**psbD Photosystem II D2 protein, Glycine max**

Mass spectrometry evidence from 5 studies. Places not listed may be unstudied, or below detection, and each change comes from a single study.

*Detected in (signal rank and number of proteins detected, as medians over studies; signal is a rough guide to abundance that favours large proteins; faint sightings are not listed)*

- leaf	rank 42 of 1800 (4 studies, 20 to 88)
- leaf (Glycine max with Tetranychus urticae)	rank 57 of 840 (1 study)
- root	rank 960 of 5500 (1 study)